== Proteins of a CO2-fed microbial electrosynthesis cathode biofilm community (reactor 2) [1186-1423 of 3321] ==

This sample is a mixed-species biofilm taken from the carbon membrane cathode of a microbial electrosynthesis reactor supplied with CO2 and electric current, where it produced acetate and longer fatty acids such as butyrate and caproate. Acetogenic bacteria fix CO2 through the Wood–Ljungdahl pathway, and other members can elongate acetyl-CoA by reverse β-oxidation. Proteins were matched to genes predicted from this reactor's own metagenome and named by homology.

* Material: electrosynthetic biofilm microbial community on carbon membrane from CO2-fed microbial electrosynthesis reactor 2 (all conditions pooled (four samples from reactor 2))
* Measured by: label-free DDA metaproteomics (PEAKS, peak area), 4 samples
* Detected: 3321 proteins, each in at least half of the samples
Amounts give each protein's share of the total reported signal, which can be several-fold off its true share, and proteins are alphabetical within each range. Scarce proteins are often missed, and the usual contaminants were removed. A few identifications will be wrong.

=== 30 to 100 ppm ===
* TonB-dependent receptor SusC (CIMENPAC_09775)
* hypothetical protein (CIMENPAC_101122)
* Peptidoglycan-associated lipoprotein (CIMENPAC_104585)
* hypothetical protein (CIMENPAC_106378)
* hypothetical protein (CIMENPAC_10654)
* hypothetical protein (CIMENPAC_10661)
* hypothetical protein (CIMENPAC_10746)
* RNA-splicing ligase RtcB (CIMENPAC_10814)
* Putative thiamine pyrophosphate-containing protein YdaP (CIMENPAC_10854)
* hypothetical protein (CIMENPAC_10863)
* Phosphate-binding protein PstS 1 (CIMENPAC_10926)
* hypothetical protein (CIMENPAC_10968)
* hypothetical protein (CIMENPAC_11016)
* Enolase 2 (CIMENPAC_11158)
* 4-hydroxy-tetrahydrodipicolinate synthase (CIMENPAC_112501)
* hypothetical protein (CIMENPAC_11330)
* hypothetical protein (CIMENPAC_11420)
* ATP phosphoribosyltransferase (CIMENPAC_11653)
* hypothetical protein (CIMENPAC_11677)
* Acetyl-CoA acetyltransferase (CIMENPAC_11756)
* Aspartate-semialdehyde dehydrogenase (CIMENPAC_11765)
* V-type sodium ATPase subunit D (CIMENPAC_11938)
* putative sugar-binding periplasmic protein (CIMENPAC_121174)
* hypothetical protein (CIMENPAC_121214)
* Inositol-3-phosphate synthase (CIMENPAC_12156)
* hypothetical protein (CIMENPAC_12199)
* S-adenosylmethionine synthase (CIMENPAC_12390)
* hypothetical protein (CIMENPAC_130493)
* Response regulator MprA (CIMENPAC_131027)
* Thiol peroxidase (CIMENPAC_131712)
* hypothetical protein (CIMENPAC_131894)
* TonB-dependent receptor P26 (CIMENPAC_132171)
* hypothetical protein (CIMENPAC_132826)
* hypothetical protein (CIMENPAC_133051)
* Peptidoglycan-associated lipoprotein (CIMENPAC_137920)
* Argininosuccinate synthase (CIMENPAC_142650)
* hypothetical protein (CIMENPAC_14591)
* NAD-specific glutamate dehydrogenase (CIMENPAC_148429)
* Taurine--pyruvate aminotransferase (CIMENPAC_152620)
* Butyryl-CoA:acetate CoA-transferase (CIMENPAC_153535)
* Aminopeptidase C (CIMENPAC_154260)
* NAD-specific glutamate dehydrogenase (CIMENPAC_154501)
* hypothetical protein (CIMENPAC_157041)
* hypothetical protein (CIMENPAC_15865)
* Reverse rubrerythrin-1 (CIMENPAC_158929)
* ATP synthase subunit beta (CIMENPAC_161586)
* TonB-dependent receptor P3 (CIMENPAC_162343)
* ATP synthase subunit alpha (CIMENPAC_169316)
* Nucleoside diphosphate kinase (CIMENPAC_170628)
* Argininosuccinate synthase (CIMENPAC_172195)
* Aldehyde-alcohol dehydrogenase (CIMENPAC_172417)
* Thiosulfate sulfurtransferase YnjE (CIMENPAC_172696)
* hypothetical protein (CIMENPAC_17280)
* Enolase (CIMENPAC_174988)
* hypothetical protein (CIMENPAC_176730)
* 2 3-bisphosphoglycerate-dependent phosphoglycerate mutase (CIMENPAC_17914)
* hypothetical protein (CIMENPAC_18079)
* 2-iminobutanoate/2-iminopropanoate deaminase (CIMENPAC_18862)
* Pyruvate-flavodoxin oxidoreductase (CIMENPAC_20143)
* HTH-type transcriptional repressor PurR (CIMENPAC_20978)
* hypothetical protein (CIMENPAC_24729)
* hypothetical protein (CIMENPAC_27897)
* L-ribulose-5-phosphate 4-epimerase (CIMENPAC_28179)
* Ornithine carbamoyltransferase catabolic (CIMENPAC_28233)
* hypothetical protein (CIMENPAC_28479)
* Anti-sigma-B factor antagonist (CIMENPAC_28488)
* 10 kDa chaperonin (CIMENPAC_28733)
* hypothetical protein (CIMENPAC_28918)
* AB hydrolase superfamily protein YdjP (CIMENPAC_29386)
* Nickel-binding periplasmic protein (CIMENPAC_29424)
* V-type ATP synthase alpha chain (CIMENPAC_29582)
* V-type sodium ATPase subunit B (CIMENPAC_29583)
* 6 7-dimethyl-8-ribityllumazine synthase (CIMENPAC_29890)
* Sulfite reductase dissimilatory-type subunit gamma (CIMENPAC_31204)
* Rubrerythrin (CIMENPAC_31863)
* hypothetical protein (CIMENPAC_33637)
* Crotonobetainyl-CoA reductase (CIMENPAC_37710)
* Peptidyl-prolyl cis-trans isomerase B (CIMENPAC_45182)
* hypothetical protein (CIMENPAC_45686)
* Acryloyl-CoA reductase electron transfer subunit gamma (CIMENPAC_46133)
* Electron transfer flavoprotein-ubiquinone oxidoreductase (CIMENPAC_46403)
* Membrane lipoprotein TmpC (CIMENPAC_47785)
* Elongation factor Tu-B (CIMENPAC_49254)
* Alpha-L-rhamnosidase (CIMENPAC_50778)
* SusD-like protein (CIMENPAC_50781)
* hypothetical protein (CIMENPAC_51663)
* Elongation factor P (CIMENPAC_51820)
* O-acetylserine sulfhydrylase (CIMENPAC_51949)
* hypothetical protein (CIMENPAC_52259)
* Adenylate kinase (CIMENPAC_52359)
* 30S ribosomal protein S5 (CIMENPAC_52363)
* hypothetical protein (CIMENPAC_52476)
* Apulose-4-phosphate transketolase subunit B (CIMENPAC_52510)
* Maritimacin (CIMENPAC_52690)
* hypothetical protein (CIMENPAC_52829)
* Beta sliding clamp (CIMENPAC_52992)
* Glyceraldehyde-3-phosphate dehydrogenase A (CIMENPAC_54542)
* hypothetical protein (CIMENPAC_55022)
* putative transport protein YifK (CIMENPAC_55478)
* hypothetical protein (CIMENPAC_55875)
* Carbon monoxide dehydrogenase/acetyl-CoA synthase subunit alpha (CIMENPAC_55906)
* Ornithine carbamoyltransferase (CIMENPAC_56216)
* 50S ribosomal protein L5 (CIMENPAC_56250)
* 30S ribosomal protein S3 (CIMENPAC_56256)
* 50S ribosomal protein L10 (CIMENPAC_56272)
* hypothetical protein (CIMENPAC_56511)
* Aldehyde-alcohol dehydrogenase (CIMENPAC_56657)
* Ferredoxin--NADP reductase (CIMENPAC_56772)
* Adenylosuccinate lyase (CIMENPAC_56805)
* hypothetical protein (CIMENPAC_57023)
* Methyl-accepting chemotaxis protein McpA (CIMENPAC_57273)
* hypothetical protein (CIMENPAC_57302)
* Fe(2+) transporter FeoB (CIMENPAC_57507)
* hypothetical protein (CIMENPAC_57592)
* 2-methoxy-6-polyprenyl-1 4-benzoquinol methylase mitochondrial (CIMENPAC_57597)
* hypothetical protein (CIMENPAC_57943)
* Glucose-6-phosphate isomerase (CIMENPAC_58029)
* Na(+)-translocating NADH-quinone reductase subunit F (CIMENPAC_58388)
* Aspartokinase (CIMENPAC_58983)
* Ribonuclease (CIMENPAC_59068)
* Putrescine aminotransferase (CIMENPAC_59160)
* hypothetical protein (CIMENPAC_59161)
* Elongation factor G (CIMENPAC_59167)
* 2-oxoglutarate oxidoreductase subunit KorB (CIMENPAC_59254)
* Pyruvate synthase subunit PorC (CIMENPAC_59255)
* 3-dehydroquinate dehydratase (CIMENPAC_59304)
* hypothetical protein (CIMENPAC_59434)
* Purine nucleoside phosphoramidase (CIMENPAC_59437)
* hypothetical protein (CIMENPAC_59616)
* hypothetical protein (CIMENPAC_59643)
* 3-oxoacyl-[acyl-carrier-protein] synthase 2 (CIMENPAC_59669)
* Glycolate permease GlcA (CIMENPAC_60021)
* V-type sodium ATPase catalytic subunit A (CIMENPAC_60851)
* Aminopeptidase N (CIMENPAC_64434)
* NADH-quinone oxidoreductase subunit I (CIMENPAC_64495)
* ATP synthase subunit delta (CIMENPAC_64741)
* Ribosome hibernation promotion factor (CIMENPAC_65147)
* hypothetical protein (CIMENPAC_65161)
* putative nicotinate-nucleotide pyrophosphorylase [carboxylating] (CIMENPAC_65293)
* Ribonuclease E (CIMENPAC_65342)
* ATP-dependent Clp protease proteolytic subunit 1 (CIMENPAC_65362)
* Decaprenylphosphoryl-beta-D-ribose oxidase (CIMENPAC_65465)
* Glutamine synthetase (CIMENPAC_65477)
* hypothetical protein (CIMENPAC_65497)
* Putative succinate-semialdehyde dehydrogenase (CIMENPAC_65630)
* Methylmalonyl-CoA carboxyltransferase 5S subunit (CIMENPAC_65751)
* hypothetical protein (CIMENPAC_65900)
* UDP-2-acetamido-3-amino-2 3-dideoxy-D-glucuronate N-acetyltransferase (CIMENPAC_65968)
* hypothetical protein (CIMENPAC_65981)
* Riboflavin synthase (CIMENPAC_66513)
* 6-phosphogluconate dehydrogenase NAD(+)-dependent decarboxylating (CIMENPAC_66598)
* hypothetical protein (CIMENPAC_66683)
* 60 kDa chaperonin (CIMENPAC_67605)
* L-lactate permease (CIMENPAC_74044)
* hypothetical protein (CIMENPAC_80219)
* hypothetical protein (CIMENPAC_80933)
* Periplasmic oligopeptide-binding protein (CIMENPAC_88580)
* Methionine-binding lipoprotein MetQ (CIMENPAC_90802)
* hypothetical protein (CIMENPAC_91824)
* Fructose-1 6-bisphosphate aldolase/phosphatase (CIMENPAC_94157)
* Thioredoxin (CIMENPAC_96625)

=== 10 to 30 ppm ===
* TonB-dependent receptor SusC (CIMENPAC_06155)
* Hydroxylamine reductase (CIMENPAC_08408)
* hypothetical protein (CIMENPAC_10602)
* hypothetical protein (CIMENPAC_10788)
* hypothetical protein (CIMENPAC_10962)
* hypothetical protein (CIMENPAC_11153)
* hypothetical protein (CIMENPAC_11662)
* hypothetical protein (CIMENPAC_11930)
* Inosine-5'-monophosphate dehydrogenase (CIMENPAC_11987)
* hypothetical protein (CIMENPAC_121350)
* Argininosuccinate synthase (CIMENPAC_12292)
* Serine hydroxymethyltransferase (CIMENPAC_12393)
* Tol-Pal system protein TolQ (CIMENPAC_133435)
* Catalase (CIMENPAC_144666)
* hypothetical protein (CIMENPAC_148918)
* 2-iminobutanoate/2-iminopropanoate deaminase (CIMENPAC_15172)
* hypothetical protein (CIMENPAC_15267)
* Fructose-bisphosphate aldolase (CIMENPAC_15423)
* Putative aldehyde dehydrogenase AldA (CIMENPAC_164859)
* Maltose/maltodextrin-binding protein (CIMENPAC_165617)
* Peptidoglycan-associated lipoprotein (CIMENPAC_174989)
* Nicotinate-nucleotide--dimethylbenzimidazole phosphoribosyltransferase (CIMENPAC_28677)
* PTS-dependent dihydroxyacetone kinase dihydroxyacetone-binding subunit DhaK (CIMENPAC_28769)
* Phosphoribosylaminoimidazole-succinocarboxamide synthase (CIMENPAC_28881)
* hypothetical protein (CIMENPAC_29663)
* 2-methylcitrate synthase 1 (CIMENPAC_29841)
* 60 kDa chaperonin (CIMENPAC_33390)
* hypothetical protein (CIMENPAC_33663)
* Pyruvate:ferredoxin oxidoreductase (CIMENPAC_34644)
* Acryloyl-CoA reductase electron transfer subunit beta (CIMENPAC_37905)
* putative protein (CIMENPAC_38020)
* hypothetical protein (CIMENPAC_38704)
* Dihydroorotate dehydrogenase B (NAD(+)) electron transfer subunit (CIMENPAC_42868)
* hypothetical protein (CIMENPAC_45718)
* Outer membrane protein assembly factor BamA (CIMENPAC_46588)
* Putative septation protein SpoVG (CIMENPAC_50242)
* hypothetical protein (CIMENPAC_51920)
* Acyl-CoA dehydrogenase short-chain specific (CIMENPAC_52087)
* TonB-dependent receptor P39 (CIMENPAC_53348)
* Sirohydrochlorin cobaltochelatase (CIMENPAC_56062)
* D-methionine-binding lipoprotein MetQ (CIMENPAC_56708)
* 30S ribosomal protein S6 (CIMENPAC_56787)
* hypothetical protein (CIMENPAC_57464)
* Bifunctional chorismate mutase/prephenate dehydratase (CIMENPAC_57502)
* Deaminated glutathione amidase (CIMENPAC_57901)
* Xaa-Pro dipeptidase (CIMENPAC_58293)
* hypothetical protein (CIMENPAC_58881)
* Aspartate carbamoyltransferase (CIMENPAC_59131)
* LL-diaminopimelate aminotransferase (CIMENPAC_59249)
* Glycine--tRNA ligase beta subunit (CIMENPAC_59417)
* Beta-barrel assembly-enhancing protease (CIMENPAC_60051)
* Bifunctional purine biosynthesis protein PurH (CIMENPAC_60106)
* Aspartate carbamoyltransferase (CIMENPAC_64430)
* Oxygen regulatory protein NreC (CIMENPAC_64471)
* hypothetical protein (CIMENPAC_64624)
* Tyrosine phenol-lyase (CIMENPAC_64674)
* Aspartate--tRNA(Asp/Asn) ligase (CIMENPAC_64813)
* S-adenosylmethionine synthase (CIMENPAC_64836)
* hypothetical protein (CIMENPAC_64856)
* Pyrophosphate--fructose 6-phosphate 1-phosphotransferase (CIMENPAC_64885)
* Threonine--tRNA ligase (CIMENPAC_64896)
* Glutamate-1-semialdehyde 2 1-aminomutase (CIMENPAC_65053)
* ATP phosphoribosyltransferase (CIMENPAC_65066)
* hypothetical protein (CIMENPAC_65757)
* hypothetical protein (CIMENPAC_65884)
* hypothetical protein (CIMENPAC_65931)
* Transaldolase (CIMENPAC_66208)
* FMN reductase (NADPH) (CIMENPAC_66253)
* hypothetical protein (CIMENPAC_67153)
* Universal stress protein A (CIMENPAC_75634)
* hypothetical protein (CIMENPAC_80429)
* 2-oxoglutarate oxidoreductase subunit KorB (CIMENPAC_80934)
* Elongation factor Tu (CIMENPAC_81084)
* Desulfoferrodoxin (CIMENPAC_82580)
* 2 3-bisphosphoglycerate-dependent phosphoglycerate mutase (CIMENPAC_88749)
* Oxygen regulatory protein NreC (CIMENPAC_99358)
* NADP-reducing hydrogenase subunit HndA (CIMENPAC_99797)